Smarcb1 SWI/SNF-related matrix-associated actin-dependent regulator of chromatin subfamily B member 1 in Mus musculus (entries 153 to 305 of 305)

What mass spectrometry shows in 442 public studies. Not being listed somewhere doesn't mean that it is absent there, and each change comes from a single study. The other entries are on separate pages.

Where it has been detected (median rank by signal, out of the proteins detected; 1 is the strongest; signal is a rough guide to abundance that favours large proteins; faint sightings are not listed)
  NSC-34 cells [no. 2800 of 6300 (1 study)]
  round spermatids [no. 2800 of 6100 (2 studies, 2300 to 3200)]
  back skin [no. 2100 of 3600 (1 study)]
  BMA3.1A7 cells [no. 2600 of 5500 (1 study)]
  pancreatic cancer cells [no. 3000 of 7100 (1 study)]
  bone marrow-derived macrophages [no. 2800 of 6200 (8 studies, middle half 2200 to 3200)]
  dorsal root ganglion [no. 3200 of 7900 (3 studies, 2900 to 4000)]
  GT1-7 cells [no. 2300 of 4200 (1 study)]
  subcutaneous adipose tissue [no. 2800 of 6200 (2 studies, 1900 to 3800)]
  peritoneal macrophages [no. 3000 of 6800 (1 study)]
  peritoneal mast cells [no. 2500 of 4700 (1 study)]
  LM3 cells [no. 2800 of 5800 (1 study)]
  Hoxb8-derived macrophages [no. 2600 of 5100 (2 studies, 2300 to 2900)]
  blood basophils [no. 2200 of 3700 (1 study)]
  dentate gyrus [no. 2500 of 4700 (1 study)]
  Th2 cells [no. 3100 of 7200 (2 studies, 2300 to 3900)]
  immortalized bone marrow-derived macrophages [no. 2800 of 5700 (2 studies, 2700 to 2800)]
  gastric epithelial cells [no. 2400 of 4400 (1 study)]
  left ventricle [no. 2700 of 5100 (2 studies, 2600 to 2700)]
  liver endothelial cells [no. 2400 of 4100 (1 study)]
  large intestine [no. 3200 of 7300 (1 study)]
  hippocampal neurons [no. 3200 of 7300 (2 studies, 1800 to 4600)]
  heart [no. 2900 of 6000 (2 studies, 2700 to 3100)]
  nucleus accumbens [no. 2800 of 5400 (1 study)]
  colon [no. 3400 of 8200 (4 studies, 1500 to 5400)]
  spermatocytes [no. 3200 of 7000 (1 study)]
  Y1 cells [no. 2200 of 3400 (1 study)]
  Paneth cells (Mus musculus with Salmonella enterica) [no. 2600 of 4600 (1 study)]
  colon epithelial cells [no. 2900 of 5800 (4 studies, 1700 to 4300)]
  subcutaneous white adipose tissue [no. 3300 of 7100 (2 studies, 3000 to 3500)]
  MH22a cells [no. 3100 of 6300 (1 study)]
  lung neutrophils [no. 2500 of 4200 (1 study)]
  submandibular gland [no. 2400 of 3900 (1 study)]
  B16 cells [no. 3000 of 5600 (1 study)]
  ML-1 cells [no. 3300 of 7000 (1 study)]
  hepatocytes [no. 3400 of 7100 (2 studies, 2700 to 4000)]
  osteoclasts [no. 2400 of 3500 (1 study)]
  colon epithelium (Mus musculus with Citrobacter rodentium) [no. 3200 of 6300 (1 study)]
  prefrontal cortex [no. 3200 of 6200 (3 studies, 2800 to 3900)]
  forearm bone [no. 3200 of 6400 (1 study)]
  lung tumor [no. 2900 of 5000 (2 studies, 1900 to 3800)]
  visceral adipose tissue [no. 3200 of 6300 (2 studies, 2600 to 3800)]
  circle of Willis [no. 2600 of 4000 (1 study)]
  small intestine [no. 3200 of 6000 (2 studies, 2600 to 3800)]
  Pfa1 cells [no. 2600 of 4100 (1 study)]
  sublingual gland [no. 2600 of 3900 (1 study)]
  sciatic nerve [no. 3400 of 6700 (4 studies, 2200 to 3800)]
  mast cells [no. 3400 of 6600 (1 study)]
  femur [no. 3300 of 6200 (1 study)]
  astrocytes [no. 3500 of 6800 (2 studies, 2400 to 4600)]
  pancreas [no. 3600 of 7400 (2 studies, 3600 to 3700)]
  heart left ventricle [no. 3000 of 5100 (1 study)]
  liver sinusoidal endothelial cells [no. 3400 of 6500 (1 study)]
  brown adipose tissue [no. 3300 of 6000 (4 studies, 2200 to 3800)]
  left atrium [no. 3200 of 5500 (1 study)]
  pelvis [no. 3400 of 6100 (1 study)]
  thoracic aorta [no. 3900 of 7900 (1 study)]
  cerebral cortex [no. 3600 of 6800 (7 studies, 1100 to 4700)]
  preosteoclasts [no. 3200 of 5600 (1 study)]
  intestine [no. 3900 of 7800 (2 studies, 3400 to 4300)]
  gonadal adipose tissue [no. 3500 of 6400 (1 study)]
  kidney [no. 3400 of 5900 (13 studies, middle half 2900 to 3700)]
  right ventricle [no. 3100 of 5100 (1 study)]
  hippocampus [no. 3400 of 6000 (15 studies, middle half 3000 to 3900)]
  N9 microglia [no. 3600 of 6300 (1 study)]
  brain [no. 3500 of 6000 (19 studies, middle half 2500 to 4000)]
  diaphragm [no. 3500 of 6100 (1 study)]
  hypothalamus [no. 3800 of 7100 (3 studies, 3800 to 4400)]
  epididymal white adipose tissue [no. 3700 of 6700 (2 studies, 3400 to 4100)]
  calvarial osteoblasts [no. 3200 of 4800 (1 study)]
  lung fibroblasts [no. 3800 of 7100 (1 study)]
  ileum [no. 3600 of 6100 (1 study)]
  liver [no. 3700 of 6200 (29 studies, middle half 3300 to 3900)]
  right atrium [no. 3400 of 5500 (2 studies, 3100 to 3800)]
  proximal colon [no. 3600 of 5900 (1 study)]
  distal colon [no. 3600 of 6000 (1 study)]
  blood myeloid cells [no. 3700 of 6000 (1 study)]
  kidney tubules [no. 3900 of 6600 (1 study)]
  striatum [no. 3800 of 5700 (3 studies, 2400 to 4100)]
  cortical astrocytes [no. 4100 of 6500 (1 study)]
  skeletal muscle [no. 4800 of 7500 (2 studies, 3800 to 5800)]
  thalamus [no. 5300 of 8800 (1 study)]
  hippocampal graft (Homo sapiens with Mus musculus) [no. 5200 of 7600 (1 study)]

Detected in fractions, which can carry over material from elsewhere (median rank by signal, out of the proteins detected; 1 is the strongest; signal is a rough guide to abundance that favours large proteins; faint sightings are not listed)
  embryonic fibroblasts, chromatin gradient fraction 2 [no. 110 of 1900 (1 study)]
  C2C12 cells, nucleus [no. 400 of 5800 (1 study)]
  embryonic fibroblasts, chromatin gradient fraction 3 [no. 180 of 990 (1 study)]
  embryonic fibroblasts, chromatin gradient fraction 4 [no. 250 of 1900 (1 study)]
  embryonic stem cells, nuclear extract [no. 440 of 3200 (2 studies, 410 to 480)]
  forebrain excitatory neurons, nucleus [no. 360 of 2100 (1 study)]
  brain, pericentric heterochromatin [no. 460 of 2800 (1 study)]
  liver, pericentric heterochromatin [no. 440 of 2100 (1 study)]
  pachytene/diplotene/diakinesis spermatocytes, chromatin [no. 460 of 2000 (1 study)]
  pluripotent stem cells, chromatin [no. 810 of 5600 (1 study)]
  early differentiated embryonic stem cells, chromatin [no. 720 of 4200 (1 study)]
  embryonic stem cells, nucleus [no. 730 of 4200 (3 studies, 380 to 740)]
  embryonic stem cells, mitotic chromosomes [no. 640 of 3100 (1 study)]
  embryonic stem cells, chromatin [no. 750 of 3700 (4 studies, 330 to 1100)]
  brain, nucleus [no. 740 of 3100 (1 study)]
  epiblast stem cells, chromatin [no. 1000 of 4000 (1 study)]
  bone marrow, cytoplasm [no. 1600 of 7300 (1 study)]
  bone marrow, membranes [no. 2300 of 8500 (1 study)]

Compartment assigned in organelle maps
  nucleus [RAW264.7 cells]
  nucleus, including nuclear pore complex [cortical neurons]
  nuclear pore complex/nuclear [primary neurons]

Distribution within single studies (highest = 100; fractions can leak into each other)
  microglia 100, cultured microglia 20, BV-2 cells 20
  bone marrow 100, small intestine 97, spleen 94, large intestine 81, down to heart 38
  paw skin 100, dorsal root ganglion 70, sciatic nerve 46, dorsal spinal cord 29
  fractions of neural stem cells: nucleus 100, whole 14, cytosol 2

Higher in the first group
  blastocyst vs full-grown oocyte — blastocysts from C57BL/6J female x PWK/PhJ male mice, cultured in vitro from 8-cell embryos vs full-grown oocytes of C57BL/6J female mice — quantified only in Blastocyst (n=2)
  wild-type C. rodentium-attached cells (6 dpi) vs uninfected — EpCAM+ colonic epithelial cells sorted from distal colon of C57BL/6 mice — 1.4x (n=3)
  CRM12 C. rodentium-attached cells (6 dpi) vs uninfected — EpCAM+ colonic epithelial cells sorted from distal colon of C57BL/6 mice — 1.4x (n=3)
  epiblast-like stem cells (72 h) vs 2iL ground state — mouse E14Tg2a embryonic stem cells — 1.5x (n=3)
  2i + LIF medium vs serum + LIF medium — chromatin purified by SPACE from 46C mouse embryonic stem cells — 1.7x (n=2)
  mTOR inhibitor (48 h) vs untreated — mouse E14 embryonic stem cells — 1.6x (n=3)
  high-fat diet, L-NAME and chronic hypoxia vs standard chow diet — left ventricle of adult mice — 1.6x (n=5)
  4F mini-oocytes (day 21) vs in vivo fully grown oocytes — oocyte-like cells (mini-oocytes) induced in culture from mouse embryonic stem cells vs fully grown oocytes collected from ovaries of mice — 4x (n=3)
  8F mini-oocytes (day 21) vs in vivo fully grown oocytes — oocyte-like cells (mini-oocytes) induced in culture from mouse embryonic stem cells vs fully grown oocytes collected from ovaries of mice — 2.6x (n=3)
  spared nerve injury vs sham surgery, 14 days after — sciatic nerve of 4-week-old male mice — 1.6x (n=6)

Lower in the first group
  smooth muscle Srf knockout vs Cre-negative control — whole aorta of Srf-floxed mice treated with tamoxifen — 1.7x (n=6)
  4 weeks vs 1 week of age — brain of C57BL/6J mice — 1.6x (n=9)
  day 4 neutrophils vs day 0 progenitors, control cells — neutrophils differentiated from mouse Hoxb8 cells for 4 days vs mouse Hoxb8 cell-derived progenitors, before differentiation — 1.5x (n=3)
  differentiated enterocyte-like state (Wnt inhibition with IWP-2) vs crypt-like state (Wnt stimulation with CHIR99021) — mini-gut organoids grown from mouse Lgr5+ intestinal stem cells in Matrigel — 1.8x (n=3)
  differentiated (Wnt inhibition, IWP-2) vs crypt-like (Wnt stimulation, CHIR99021) — mini-gut organoids grown in Matrigel from mouse Lgr5+ intestinal stem cells — 1.8x (n=3)
  4 weeks vs 1 week of age — kidney of C57BL/6J mice — 2.1x (n=10)
  IgE and IL-4 vs untreated — cultured primary mouse mast cells — 1.7x (n=4)
  valinomycin vs vehicle — mouse NIH-3T3 fibroblasts — 2.3x (n=3)
  postnatal day 10 vs day 5 — oocytes isolated from mouse ovaries — 1.6x (n=6)
  postnatal day 15 vs day 10 — oocytes isolated from mouse ovaries — 3.9x (n=6)
  beta-cell Vps41 knockout vs floxed control — pancreatic islets of female mice — 2x (n=3)
  ERK inhibitor (24 h) vs DMSO — primary myoblasts isolated from mouse gastrocnemius muscle and expanded in culture — 1.9x (n=3)
  Mov10l1 conditional knockout vs littermate control — testes of adult mice — 1.5x (n=5)

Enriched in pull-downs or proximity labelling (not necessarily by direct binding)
  anti-MYT1L pull-down vs IgG control, in wild-type mice — immunoprecipitates from brain hemispheres of newborn (P0) mice — quantified only in WT MYT1L IP (n=3)
  anti-MYT1L pull-down vs IgG control, in homozygous Myt1l mutant mice — immunoprecipitates from brain hemispheres of newborn (P0) mice — 9x (n=3)
  anti-GR pull-down vs IgG pull-down, in wild-type cells — anti-GR ChIP pull-downs from mouse embryonic fibroblasts — quantified only in wild-type GR (n=3)
  flow-sorted mitotic chromosomes vs mitotic lysate pellet — mitotic lysate pellet of metaphase-arrested mouse E14Tg2a embryonic stem cells — 5.2x (n=3)
  anti-ARID1A pull-down vs rabbit IgG control — anti-ARID1A pull-downs from mouse embryonic stem cells vs anti-rabbit IgG pull-downs from mouse embryonic stem cells — 630x (n=3)
  anti-NCAPH2 antibody pull-down vs rabbit IgG control — anti-NCAPH2 antibody (Bethyl A302-276A) pull-downs from mouse E14 embryonic stem cells — 110x (n=4)
  Smarca5-FLAG pull-down vs untagged wild-type control pull-down — anti-FLAG pull-downs from nuclear lysates of mouse embryonic stem cells — quantified only in Smarca5-FLAG (n=3)
  biotin-labelled p300 proximity pull-down vs no-biotin control — streptavidin pull-downs from mouse embryonic stem cells expressing a p300 proximity-labelling fusion — quantified only in Plus biotin (n=6)
  EU-labelled vs no-EU control, 6 h of NANOG degradation — EU-RNA click-chemistry pull-downs from mouse embryonic stem cells — quantified only in EU 6 h (n=3)
  Flag-SUZ12-L pull-down vs untagged Suz12 knockout — anti-FLAG pull-downs from nuclear extracts of mouse embryonic stem cells — quantified only in SUZ12-L rescue (n=3)
  biotin-labelled p300 proximity pull-down vs no-biotin control — streptavidin pull-downs from mouse gastruloids expressing a p300 proximity-labelling fusion — 7.3x (n=3)

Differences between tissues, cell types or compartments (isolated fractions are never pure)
  brain capillary fraction vs whole brain lysate — Mus musculus — 2.6x higher (n=4)
  isolated brain endothelial cells vs full brain tissue — Mus musculus — 2.1x higher (n=4)
  dentate gyrus granule cells vs CA pyramidal cells — Mus musculus — 2x higher (n=2)
  dorsal spinal cord vs dorsal root ganglia — Mus musculus — 2.3x lower (n=6)
  liver vs brain — Mus musculus — 1.6x lower (n=2)
  nucleus vs whole cell input — mouse neural stem cells — 7.5x higher (n=4)
  nucleus vs cytosol — mouse neural stem cells — 49x higher (n=4)
  TIS vs parental cell lysate — Mus musculus T-cell blasts — 5.8x lower (n=3)
  exosomes vs parental cell lysate — Mus musculus T-cell blasts — 2.1x lower (n=3)
  TIS vs parental cell lysate — Mus musculus T-cell blasts — 2.2x lower (n=3)
  exosomes vs parental cell lysate — Mus musculus T-cell blasts — 130x lower (n=3)